Sus scrofa RNLS (Renalase isoform 1)

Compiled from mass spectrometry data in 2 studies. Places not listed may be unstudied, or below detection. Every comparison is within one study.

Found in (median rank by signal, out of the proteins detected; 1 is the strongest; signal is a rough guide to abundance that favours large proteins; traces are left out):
cerebral cortex — no. 2500 of 4600 (1 study)
pituitary gland — no. 3200 of 6400 (1 study)
caudate nucleus — no. 3000 of 5100 (1 study)